== Proteins co-purifying with StrepII-GIGYF2 after RNase A digestion of HEK293T lysate, compared with mock-transfected controls ==

GIGYF2 and its partner EIF4E2 (4EHP) repress translation of selected mRNAs. StrepII-tagged GIGYF2 was co-expressed with EIF4E2 in human HEK293T cells, and the clarified lysate was digested with RNase A before purification on Strep-Tactin beads. This shows which partners remain bound once RNA bridges are removed; the comparison is with purifications from mock-transfected cells.

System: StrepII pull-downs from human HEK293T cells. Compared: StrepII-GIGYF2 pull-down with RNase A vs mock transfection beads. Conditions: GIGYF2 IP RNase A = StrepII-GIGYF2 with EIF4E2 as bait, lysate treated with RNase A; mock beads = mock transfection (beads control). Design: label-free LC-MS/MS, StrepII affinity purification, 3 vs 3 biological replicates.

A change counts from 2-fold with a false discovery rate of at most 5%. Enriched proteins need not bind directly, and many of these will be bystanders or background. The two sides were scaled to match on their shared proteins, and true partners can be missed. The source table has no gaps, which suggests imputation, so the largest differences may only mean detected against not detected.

Of 710 proteins compared, 173 were enriched.

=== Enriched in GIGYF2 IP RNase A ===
GIGYF2 (GRB10-interacting GYF protein 2)  240×, 3/3 agree
RPL13 (Large ribosomal subunit protein eL13)  210×, 3/3 agree
RPS6 (Small ribosomal subunit protein eS6)  160×, 3/3 agree
RPL35 (Large ribosomal subunit protein uL29)  160×, 3/3 agree
RPL34 (Large ribosomal subunit protein eL34)  92×, 3/3 agree
RPL10A (Large ribosomal subunit protein uL1)  88×, 3/3 agree
RPS26/RPS26P11 (Small ribosomal subunit protein eS26)  88×, 3/3 agree
RPL29 (Large ribosomal subunit protein eL29)  86×, 3/3 agree
RPL5 (Large ribosomal subunit protein uL18)  77×, 3/3 agree
RPL8 (Large ribosomal subunit protein uL2)  76×, 3/3 agree
RPL36 (Large ribosomal subunit protein eL36)  73×, 3/3 agree
RPL19 (Large ribosomal subunit protein eL19)  72×, 3/3 agree
RPSA (Small ribosomal subunit protein uS2)  67×, 3/3 agree
RPS13 (Small ribosomal subunit protein uS15)  64×, 3/3 agree
RPL15 (Large ribosomal subunit protein eL15)  61×, 3/3 agree
EIF4E2 (Eukaryotic translation initiation factor 4E type 2)  61×, 3/3 agree
RPL32 (Large ribosomal subunit protein eL32)  60×, 3/3 agree
RPS15A (Small ribosomal subunit protein uS8)  57×, 3/3 agree
RPS9 (Small ribosomal subunit protein uS4)  57×, 3/3 agree
RPS27 (Small ribosomal subunit protein eS27)  55×, 3/3 agree
RPL14 (Large ribosomal subunit protein eL14)  55×, 3/3 agree
RPS7 (Small ribosomal subunit protein eS7)  51×, 3/3 agree
RPS18 (Small ribosomal subunit protein uS13)  50×, 3/3 agree
RPL7A (Large ribosomal subunit protein eL8)  50×, 3/3 agree
RPL17 (Large ribosomal subunit protein uL22)  50×, 3/3 agree
RPL18A (Large ribosomal subunit protein eL20)  50×, 3/3 agree
RPL27 (Large ribosomal subunit protein eL27)  49×, 3/3 agree
RPL22 (Large ribosomal subunit protein eL22)  47×, 3/3 agree
PABPC4 (Polyadenylate-binding protein 4)  46×, 3/3 agree
NPM1 (Nucleophosmin)  44×, 3/3 agree
RPL13A (Large ribosomal subunit protein uL13)  43×, 3/3 agree
RPS24 (Small ribosomal subunit protein eS24)  42×, 3/3 agree
RPL18 (Large ribosomal subunit protein eL18)  41×, 3/3 agree
RPS2 (Small ribosomal subunit protein uS5)  38×, 3/3 agree
RPL36A/RPL36AL (Large ribosomal subunit protein eL42)  38×, 3/3 agree
SNRPD3 (Small nuclear ribonucleoprotein Sm D3)  37×, 3/3 agree
RPS17 (Small ribosomal subunit protein eS17)  33×, 3/3 agree
RPLP0/RPLP0P6 (Large ribosomal subunit protein uL10)  31×, 3/3 agree
RPS16 (Small ribosomal subunit protein uS9)  31×, 3/3 agree
RPL24 (Large ribosomal subunit protein eL24)  30×, 3/3 agree
RPL7 (Large ribosomal subunit protein uL30)  30×, 3/3 agree
RPL27A (Large ribosomal subunit protein uL15)  30×, 3/3 agree
RPS3 (Small ribosomal subunit protein uS3)  29×, 3/3 agree
SNRPD2 (Small nuclear ribonucleoprotein Sm D2)  28×, 3/3 agree
RPS4X/RPS4Y2 (Small ribosomal subunit protein eS4, X isoform)  28×, 3/3 agree
RPS15 (Small ribosomal subunit protein uS19)  27×, 3/3 agree
RPL12 (Large ribosomal subunit protein uL11)  27×, 3/3 agree
EIF3D (Eukaryotic translation initiation factor 3 subunit D)  26×, 3/3 agree
EIF3C/EIF3CL (Eukaryotic translation initiation factor 3 subunit C)  24×, 3/3 agree
RPL10 (Large ribosomal subunit protein uL16)  24×, 3/3 agree
PABPC1/PABPC3 (Polyadenylate-binding protein 1)  24×, 3/3 agree
PYCR1 (Pyrroline-5-carboxylate reductase 1, mitochondrial)  24×, 3/3 agree
RPL4 (Large ribosomal subunit protein uL4)  23×, 3/3 agree
RPS5 (Small ribosomal subunit protein uS7)  23×, 3/3 agree
RPL21 (Large ribosomal subunit protein eL21)  22×, 3/3 agree
RPL30 (Large ribosomal subunit protein eL30)  22×, 3/3 agree
FXR1 (RNA-binding protein FXR1)  22×, 3/3 agree
SNRNP70 (U1 small nuclear ribonucleoprotein 70 kDa)  21×, 3/3 agree
RPS8 (Small ribosomal subunit protein eS8)  19×, 3/3 agree
EIF3L (Eukaryotic translation initiation factor 3 subunit L)  19×, 3/3 agree
RPL9 (Large ribosomal subunit protein uL6)  18×, 3/3 agree
SND1 (Staphylococcal nuclease domain-containing protein 1)  18×, 3/3 agree
RPS23 (Small ribosomal subunit protein uS12)  18×, 3/3 agree
EIF3A (Eukaryotic translation initiation factor 3 subunit A)  17×, 3/3 agree
SNRPF (Small nuclear ribonucleoprotein F)  16×, 3/3 agree
RBMX (RNA-binding motif protein, X chromosome)  16×, 3/3 agree
EEF2 (Elongation factor 2)  16×, 3/3 agree
RPS12 (Small ribosomal subunit protein eS12)  14×, 3/3 agree
LUC7L2 (Putative RNA-binding protein Luc7-like 2)  14×, 3/3 agree
U2AF2 (Splicing factor U2AF 65 kDa subunit)  13×, 3/3 agree
LRPPRC (Leucine-rich PPR motif-containing protein, mitochondrial)  13×, 3/3 agree
RPS3A (Small ribosomal subunit protein eS1)  12×, 3/3 agree
EIF3I (Eukaryotic translation initiation factor 3 subunit I)  12×, 3/3 agree
RPS10/RPS10P5 (Small ribosomal subunit protein eS10)  12×, 3/3 agree
PYCR2 (Pyrroline-5-carboxylate reductase 2)  12×, 3/3 agree
DDX1 (ATP-dependent RNA helicase DDX1)  11×, 3/3 agree
SFPQ (Splicing factor, proline- and glutamine-rich)  11×, 3/3 agree
DHX9 (ATP-dependent RNA helicase A)  10×, 3/3 agree
EIF3F (Eukaryotic translation initiation factor 3 subunit F)  10×, 3/3 agree
LARP1 (La-related protein 1)  9.8×, 3/3 agree
RPL23 (Large ribosomal subunit protein uL14)  9.7×, 3/3 agree
SNRPA (U1 small nuclear ribonucleoprotein A)  9.6×, 3/3 agree
SNRPE (Small nuclear ribonucleoprotein E)  9.6×, 3/3 agree
EIF3H (Eukaryotic translation initiation factor 3 subunit H)  9.6×, 3/3 agree
RTCB (RNA-splicing ligase RtcB homolog)  9.2×, 3/3 agree
RPS20 (Small ribosomal subunit protein uS10)  8.9×, 3/3 agree
RPL23A (Large ribosomal subunit protein uL23)  8.9×, 3/3 agree
LUC7L3 (Luc7-like protein 3)  8.7×, 3/3 agree
YWHAG (14-3-3 protein gamma)  8.2×, 3/3 agree
ABCE1 (ATP-binding cassette sub-family E member 1)  8×, 3/3 agree
ILF2 (Interleukin enhancer-binding factor 2)  8×, 3/3 agree
PRRC2C (Protein PRRC2C)  8×, 3/3 agree
CKMT1A (Creatine kinase U-type, mitochondrial)  7.9×, 3/3 agree
NONO (Non-POU domain-containing octamer-binding protein)  7.8×, 3/3 agree
USP10 (Ubiquitin carboxyl-terminal hydrolase 10)  7.7×, 3/3 agree
YWHAH (14-3-3 protein eta)  7.7×, 3/3 agree
RPL6 (Large ribosomal subunit protein eL6)  7.7×, 3/3 agree
EIF3G (Eukaryotic translation initiation factor 3 subunit G)  7.5×, 3/3 agree
RPL3 (Large ribosomal subunit protein uL3)  7.5×, 3/3 agree
SNRPB/SNRPN (Small nuclear ribonucleoprotein-associated proteins B and B')  7.5×, 3/3 agree
DECR1 (2,4-dienoyl-CoA reductase [(3E)-enoyl-CoA-producing], mitochondrial)  7.4×, 3/3 agree
DDX3X/DDX3Y (ATP-dependent RNA helicase DDX3X)  7.3×, 3/3 agree
TUBB4B/TUBB4A/TUBB8 (Tubulin beta-4B chain)  7.2×, 3/3 agree
RPS11 (Small ribosomal subunit protein uS17)  7×, 3/3 agree
STAU1 (Double-stranded RNA-binding protein Staufen homolog 1)  6.7×, 3/3 agree
ILF3 (Interleukin enhancer-binding factor 3)  6.4×, 3/3 agree
EIF3B (Eukaryotic translation initiation factor 3 subunit B)  6.2×, 3/3 agree
RPL38 (Large ribosomal subunit protein eL38)  6.2×, 3/3 agree
EIF3K (Eukaryotic translation initiation factor 3 subunit K)  6×, 3/3 agree
RPS14 (Small ribosomal subunit protein uS11)  6×, 3/3 agree
RACK1 (Small ribosomal subunit protein RACK1)  6×, 3/3 agree
YWHAQ (14-3-3 protein theta)  5.9×, 3/3 agree
FMR1 (Fragile X messenger ribonucleoprotein 1)  5.8×, 3/3 agree
SNRPC (U1 small nuclear ribonucleoprotein C)  5.8×, 3/3 agree
HSD17B4 (Peroxisomal multifunctional enzyme type 2)  5.7×, 3/3 agree
SNRPD1 (Small nuclear ribonucleoprotein Sm D1)  5.6×, 3/3 agree
PRPF19 (Pre-mRNA-processing factor 19)  5.6×, 3/3 agree
MTHFD1 (C-1-tetrahydrofolate synthase, cytoplasmic)  5.3×, 3/3 agree
EIF3E (Eukaryotic translation initiation factor 3 subunit E)  5.2×, 3/3 agree
EIF3J (Eukaryotic translation initiation factor 3 subunit J)  5.2×, 3/3 agree
CHLSN (Protein cholesin)  5.1×, 3/3 agree
EIF3M (Eukaryotic translation initiation factor 3 subunit M)  5×, 3/3 agree
RPL31 (Large ribosomal subunit protein eL31)  4.9×, 3/3 agree
EIF2S3/EIF2S3B (Eukaryotic translation initiation factor 2 subunit 3)  4.9×, 3/3 agree
MOV10 (Helicase MOV-10)  4.6×, 3/3 agree
FAM98A (Protein FAM98A)  4.6×, 3/3 agree
TUBB/TUBB2B/TUBB2A (Tubulin beta chain)  4.6×, 3/3 agree
HNRNPR (Heterogeneous nuclear ribonucleoprotein R)  4.6×, 3/3 agree
EIF4A1 (Eukaryotic initiation factor 4A-I)  4.5×, 3/3 agree
DHX30 (ATP-dependent RNA helicase DHX30)  4.4×, 3/3 agree
UBAP2L (Ubiquitin-associated protein 2-like)  4.3×, 3/3 agree
RTRAF (RNA transcription, translation and transport factor protein)  4.1×, 3/3 agree
DHX57 (Putative ATP-dependent RNA helicase DHX57)  4×, 3/3 agree
PRPF8 (Pre-mRNA-processing-splicing factor 8)  4×, 3/3 agree
FXR2 (RNA-binding protein FXR2)  3.9×, 3/3 agree
FOCAD (Focadhesin)  3.9×, 3/3 agree
PRKDC (DNA-dependent protein kinase catalytic subunit)  3.8×, 3/3 agree
CCDC124 (Coiled-coil domain-containing protein 124)  3.8×, 3/3 agree
EXOSC7 (Exosome complex component RRP42)  3.8×, 3/3 agree
SRP72 (Signal recognition particle subunit SRP72)  3.8×, 3/3 agree
TRMT1L (tRNA (guanine(27)-N(2))-dimethyltransferase)  3.7×, 3/3 agree
PRPS1 (Ribose-phosphate pyrophosphokinase 1)  3.7×, 3/3 agree
DARS1 (Aspartate--tRNA ligase, cytoplasmic)  3.6×, 3/3 agree
SNRNP200 (U5 small nuclear ribonucleoprotein 200 kDa helicase)  3.6×, 3/3 agree
DDX18 (ATP-dependent RNA helicase DDX18)  3.5×, 3/3 agree
IRS4 (Insulin receptor substrate 4)  3.4×, 3/3 agree
DDX17 (Probable ATP-dependent RNA helicase DDX17)  3.4×, 3/3 agree
RBBP6 (E3 ubiquitin-protein ligase RBBP6)  3.3×, 3/3 agree
GTPBP4 (GTP-binding protein 4)  3.3×, 3/3 agree
EIF2S2 (Eukaryotic translation initiation factor 2 subunit 2)  3.2×, 3/3 agree
RUVBL2 (RuvB-like 2)  3.1×, 3/3 agree
HSP90AA1 (Heat shock protein HSP 90-alpha)  3×, 3/3 agree
SKIC3 (Superkiller complex protein 3)  3×, 3/3 agree
FAM120A (Constitutive coactivator of PPAR-gamma-like protein 1)  3×, 3/3 agree
USP9X (Ubiquitin carboxyl-terminal hydrolase 9X)  3×, 3/3 agree
PRRC2A (Protein PRRC2A)  2.9×, 3/3 agree
HNRNPC/HNRNPCL1/HNRNPCL3/… (Heterogeneous nuclear ribonucleoproteins C1/C2)  2.8×, 3/3 agree
HNRNPA2B1 (Heterogeneous nuclear ribonucleoproteins A2/B1)  2.8×, 3/3 agree
FAM98B (Protein FAM98B)  2.7×, 3/3 agree
SRSF1 (Serine/arginine-rich splicing factor 1)  2.7×, 3/3 agree
HNRNPM (Heterogeneous nuclear ribonucleoprotein M)  2.6×, 3/3 agree
CCT8 (T-complex protein 1 subunit theta)  2.6×, 3/3 agree
EIF4E (Eukaryotic translation initiation factor 4E)  2.5×, 3/3 agree
DDX54 (ATP-dependent RNA helicase DDX54)  2.4×, 3/3 agree
WDR77 (Methylosome protein WDR77)  2.4×, 3/3 agree
TOP2A (DNA topoisomerase 2-alpha)  2.4×, 3/3 agree
RARS1 (Arginine--tRNA ligase, cytoplasmic)  2.3×, 3/3 agree
LARP4 (La-related protein 4)  2.3×, 3/3 agree
SRRT (Serrate RNA effector molecule homolog)  2.3×, 3/3 agree
EIF5B (Eukaryotic translation initiation factor 5B)  2.2×, 3/3 agree
EFTUD2 (116 kDa U5 small nuclear ribonucleoprotein component)  2.2×, 3/3 agree
LYAR (Cell growth-regulating nucleolar protein)  2.2×, 3/3 agree
DDX23 (Probable ATP-dependent RNA helicase DDX23)  2.1×, 3/3 agree

Ribosomal proteins still co-purify strongly with GIGYF2 after RNase digestion, along with EIF4E2, PABPC4, EEF2 and translation initiation factors. RNase A cleaves exposed mRNA but leaves ribosomes largely intact, so RNase-resistant ribosomal association is consistent with direct contact between the complex and the ribosome.